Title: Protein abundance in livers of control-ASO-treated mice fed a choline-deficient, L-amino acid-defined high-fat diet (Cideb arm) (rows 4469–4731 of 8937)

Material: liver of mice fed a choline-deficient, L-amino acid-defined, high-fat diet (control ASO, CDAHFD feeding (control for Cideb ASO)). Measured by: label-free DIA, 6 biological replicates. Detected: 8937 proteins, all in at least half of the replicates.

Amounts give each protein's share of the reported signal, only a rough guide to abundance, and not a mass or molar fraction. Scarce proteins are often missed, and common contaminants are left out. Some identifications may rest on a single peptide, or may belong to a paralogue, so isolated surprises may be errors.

Gene	Accession	Abundance (ppm)	Detected in
Shoc2	O88520	7.3	6/6
Nmt2	O70311	7.3	6/6
Xpo4	Q9ESJ0	7.3	6/6
Bhmt2	Q91WS4	7.3	6/6
Epm2a	Q9WUA5	7.3	6/6
Ylpm1	Q9R0I7	7.3	6/6
Plekhf2	Q91WB4	7.3	6/6
Apol9a	Q8VDU3	7.3	6/6
Lama5	Q61001	7.3	6/6
Agrn	A2ASQ1	7.3	6/6
Mif4gd	Q3UBZ5	7.3	6/6
Stard7	Q8R1R3	7.3	6/6
Vps13d	B1ART2	7.3	6/6
Tcp11l2	Q8K1H7	7.3	6/6
Nr3c1	P06537	7.3	6/6
Keap1	Q9Z2X8	7.3	6/6
Adam23	Q9R1V7	7.3	6/6
Pglyrp1	O88593	7.3	5/6
Stk25	Q9Z2W1	7.3	6/6
Eif4ebp1	Q60876	7.3	6/6
Zc3h18	Q0P678	7.3	6/6
Wipf3	P0C7L0	7.3	6/6
Tra2a	Q6PFR5	7.3	6/6
Cdc42ep1	Q91W92	7.3	6/6
Cpb2	Q9JHH6	7.2	6/6
Syk	P48025	7.2	6/6
Pole3	Q9JKP7	7.2	6/6
Themis2	Q91YX0	7.2	6/6
Ca14	Q9WVT6	7.2	6/6
Zc3h11a	Q6NZF1	7.2	6/6
Naa12	Q9CQX6	7.2	6/6
Fkbp10	Q61576	7.2	6/6
Msr1	P30204	7.2	6/6
Itga8	A2ARA8	7.2	6/6
Ndrg3	Q9QYF9	7.2	6/6
Heatr5b	Q8C547	7.2	6/6
Ric8b/Ric8a	Q80XE1	7.2	6/6
Arhgap12	Q8C0D4	7.2	6/6
Cfap20	Q8BTU1	7.2	6/6
Hspa12b	Q9CZJ2	7.2	6/6
Snx29	Q9D3S3	7.2	6/6
Rtp4	Q9ER80	7.2	6/6
Wipf1	Q8K1I7	7.2	6/6
Evi5	P97366	7.2	6/6
Brk1	Q91VR8	7.2	6/6
Pex13	Q9D0K1	7.2	6/6
Atp9a	O70228	7.2	6/6
Ppp1r2	Q9DCL8	7.2	6/6
Smyd5	Q3TYX3	7.2	6/6
Ilkap	Q8R0F6	7.2	6/6
D17h6s53e	Q9Z1R4	7.2	6/6
Cldnd1	Q9CQX5	7.2	6/6
Tbc1d5	Q80XQ2	7.2	6/6
Tax1bp1	Q3UKC1	7.2	6/6
Ttc39b	Q8BYY4	7.2	6/6
Magix	Q4KL35	7.1	6/6
Gpat3	Q8C0N2	7.1	6/6
Ankrd40	Q5SUE8	7.1	6/6
Cetn2	Q9R1K9	7.1	6/6
Aga	Q64191	7.1	6/6
Trim3	Q9R1R2	7.1	6/6
Vps33a	Q9D2N9	7.1	6/6
Arvcf	P98203	7.1	6/6
Ndst1	Q3UHN9	7.1	6/6
Ppp2r1b	Q7TNP2	7.1	6/6
Rdh5	O55240	7.1	6/6
Ebna1bp2	Q9D903	7.1	6/6
Rbm15	Q0VBL3	7.1	6/6
Cd151	O35566	7.1	6/6
Ubp1	Q811S7	7.1	6/6
Slc12a4	Q9JIS8	7.1	6/6
Uri1	Q3TLD5	7.1	6/6
Trip4	Q9QXN3	7.1	6/6
Htt	P42859	7.1	6/6
Pes1	Q9EQ61	7.1	6/6
Ccdc90b	Q8C3X2	7.1	6/6
Coch	Q62507	7.1	6/6
Exoc6	Q8R313	7.1	6/6
Ppp1r12c	Q3UMT1	7.1	6/6
Ppp6c	Q9CQR6	7.1	6/6
Aqr	Q8CFQ3	7.1	6/6
Znf622	Q91VY9	7.1	6/6
Aatf	Q9JKX4	7.1	6/6
Zdhhc5	Q8VDZ4	7.1	6/6
Ces1b	D3Z5G7	7.1	6/6
Iws1	Q8C1D8	7.1	6/6
Tmem131	O70472	7	6/6
Dusp12	Q9D0T2	7	6/6
Dnajc22	Q8CHS2	7	6/6
Gtf2f2	Q8R0A0	7	6/6
Nfyc	P70353	7	6/6
Hyal2	O35632	7	6/6
Map3k4	O08648	7	6/6
Gga2	Q6P5E6	7	6/6
Snx15	Q91WE1	7	6/6
H2-Aa	P01910	7	6/6
Vrk1	Q80X41	7	6/6
Mrtfb	P59759	7	6/6
Cggbp1	Q8BHG9	7	6/6
Q9D9H8	Q9D9H8	7	6/6
Hbb-bh1/Hbb-bh0	P04444	7	6/6
Trim33	Q99PP7	7	6/6
Plcg1	Q62077	7	6/6
Rin3	P59729	7	6/6
Mical1	Q8VDP3	7	6/6
Timp3	P39876	7	6/6
Necap2	Q9D1J1	7	6/6
Nat9	Q3UG98	7	6/6
Myct1	Q8R411	7	6/6
Gtf2f1	Q3THK3	7	6/6
Zc3h14	Q8BJ05	7	6/6
Dph5	Q9CWQ0	7	6/6
Dtnb	O70585	7	6/6
Unc93b1	Q8VCW4	6.9	6/6
Pars2	Q8CFI5	6.9	6/6
Ngef	Q8CHT1	6.9	6/6
Rnf40	Q3U319	6.9	6/6
Dut	Q9CQ43	6.9	6/6
Peak1	Q69Z38	6.9	6/6
Cdk2	P97377	6.9	6/6
Gcgr	Q61606	6.9	6/6
Nf2	P46662	6.9	6/6
Il1rn	P25085	6.9	6/6
Cox11	Q6P8I6	6.9	6/6
Slc1a2	P43006	6.9	6/6
Chlsn	Q9CXL3	6.9	6/6
Ptpn12	P35831	6.9	6/6
Mak16	Q8BGS0	6.9	6/6
Strip1	Q8C079	6.9	6/6
Tvp23b	Q9D8T4	6.9	6/6
Casp1	P29452	6.9	6/6
Epm2aip1	Q8VEH5	6.9	6/6
Pex10	B1AUE5	6.9	6/6
Smpd3	Q9JJY3	6.9	6/6
Ubac2	Q8R1K1	6.9	6/6
Nip7	Q9CXK8	6.9	6/6
Dipk2a	Q3USZ8	6.9	6/6
Angptl3	Q9R182	6.9	6/6
Pno1	Q9CPS7	6.8	6/6
Ube2l6	Q9QZU9	6.8	6/6
Cnot3	Q8K0V4	6.8	6/6
Exoc3	Q6KAR6	6.8	6/6
Vma22	Q8VE99	6.8	6/6
Slc49a4	Q8BFQ6	6.8	6/6
Fbxl20	Q9CZV8	6.8	6/6
Fcn1	O70165	6.8	6/6
Mcmbp	Q8R3C0	6.8	6/6
Tbl3	Q8C4J7	6.8	6/6
Cnot11	Q9CWN7	6.8	6/6
Sirpa	P97797	6.8	6/6
Pip4p1	Q3TWL2	6.8	6/6
Alkbh3	Q8K1E6	6.8	6/6
Trim34a/Trim34b	Q99PP6	6.8	6/6
Clasp1	Q80TV8	6.8	6/6
Mthfd1l	Q3V3R1	6.8	6/6
Marchf6	Q6ZQ89	6.8	6/6
Ppp1r8	Q8R3G1	6.8	6/6
Rmc1	Q8VC42	6.8	6/6
Abcd4	O89016	6.8	6/6
Ccdc50	Q810U5	6.8	6/6
Tep1	P97499	6.8	6/6
Treml1	Q8K558	6.8	6/6
Carnmt1	Q80UY1	6.8	6/6
Snapin	Q9Z266	6.8	6/6
Chchd5	Q9CQP3	6.8	6/6
Ankhd1	E9PUR0	6.8	6/6
Atf1/Creb1	P81269	6.8	6/6
Zfyve26	Q5DU37	6.8	6/6
Klhl9	Q6ZPT1	6.8	6/6
Arb2a	Q3TNH5	6.8	6/6
B4gat1	Q8BWP8	6.8	6/6
Samd9l	Q69Z37	6.8	6/6
Ddx24	Q9ESV0	6.7	6/6
Smndc1	Q8BGT7	6.7	6/6
Hgh1	Q8C3I8	6.7	6/6
Col12a1	Q60847	6.7	6/6
Wdr44	Q6NVE8	6.7	6/6
Irf2bp2	E9Q1P8	6.7	6/6
Kdelr1	Q99JH8	6.7	6/6
Srrm1	Q52KI8	6.7	6/6
Col3a1	P08121	6.7	6/6
Kcmf1	Q80UY2	6.7	6/6
Plxnb1	Q8CJH3	6.7	6/6
Rprd2	Q6NXI6	6.7	6/6
Fat1	A0A087WRT4	6.7	6/6
Abcg8	Q9DBM0	6.7	6/6
Ctcf	Q61164	6.7	6/6
Tmem82	Q8R115	6.7	6/6
C1galt1	Q9JJ06	6.7	6/6
Dnttip2	Q8R2M2	6.7	6/6
Lama4	P97927	6.7	6/6
Arhgap42	B2RQE8	6.7	6/6
Hdac11	Q91WA3	6.7	6/6
Rab13	Q9DD03	6.7	6/6
Hlcs	Q920N2	6.7	6/6
Arhgef10l	A2AWP8	6.7	6/6
Xrn1	P97789	6.7	6/6
Bsdc1	Q80Y55	6.7	6/6
Ifitm3	Q9CQW9	6.7	6/6
Dda1	Q9D9Z5	6.7	6/6
H2-Ab1	P01921	6.6	6/6
Rabep1	O35551	6.6	6/6
Swi5	Q8K3D3	6.6	6/6
Pyurf	Q9D1C3	6.6	6/6
Usp16	Q99LG0	6.6	6/6
C1galt1c1	Q9JMG2	6.6	6/6
Pyhin1	Q8BV49	6.6	6/6
Fcgr1	P26151	6.6	6/6
Dnajb9	Q9QYI6	6.6	6/6
Calcrl	Q9R1W5	6.6	6/6
Hsdl1	Q8BTX9	6.6	6/6
Wdr75	Q3U821	6.6	6/6
Pisd	Q8BSF4	6.6	6/6
Micos13	Q8R404	6.6	6/6
Parg	O88622	6.6	6/6
Ak1	Q9R0Y5	6.6	6/6
Nelfa	Q8BG30	6.6	6/6
Adck1	Q9D0L4	6.6	6/6
Stap2	Q8R0L1	6.6	6/6
Hmgcr	Q01237	6.6	6/6
Etv6	P97360	6.6	6/6
Igkv14-111	P01638	6.6	6/6
Hdac6	Q9Z2V5	6.6	6/6
Ighv4-1	P01812	6.6	6/6
Txnip	Q8BG60	6.6	6/6
Rasa3	Q60790	6.6	6/6
Mapk12	O08911	6.6	6/6
Trappc6b	Q9D289	6.6	6/6
Hmbox1/Hnf1a/Hnf1b	Q8BJA3	6.6	6/6
Rhob	P62746	6.6	6/6
Bysl	O54825	6.6	6/6
Naa16	Q9DBB4	6.6	6/6
Them6	Q80ZW2	6.6	6/6
Dtnbp1	Q91WZ8	6.6	6/6
Inpp5d	Q9ES52	6.5	6/6
Bckdk	O55028	6.5	6/6
Ikbkg	O88522	6.5	6/6
Psen2	Q61144	6.5	6/6
Dlgap4	B1AZP2	6.5	6/6
Cpsf4	Q8BQZ5	6.5	6/6
Armc8	Q9DBR3	6.5	6/6
Gp1ba	O35930	6.5	6/6
Phykpl	Q8R1K4	6.5	6/6
Paxbp1	P58501	6.5	6/6
Slc30a5	Q8R4H9	6.5	6/6
Rae1	Q8C570	6.5	6/6
Exosc10	P56960	6.5	6/6
Ints1	Q6P4S8	6.5	6/6
COA4	Q8BT51	6.5	6/6
Cant1	Q8VCF1	6.5	6/6
Sec22a	Q8BH47	6.5	6/6
Mark3	Q03141	6.5	6/6
Jmjd8	Q3TA59	6.5	6/6
Zzef1	Q5SSH7	6.5	6/6
Thg1l	Q9CY52	6.5	6/6
Nectin1	Q9JKF6	6.5	6/6
Eed	Q921E6	6.5	6/6
Ppan	Q91YU8	6.5	6/6
Magi1	Q6RHR9	6.5	6/6
Ap5b1	Q3TAP4	6.5	6/6
Ypel5	P62700	6.5	6/6
Kank1	E9Q238	6.5	6/6
Hook1	Q8BIL5	6.5	6/6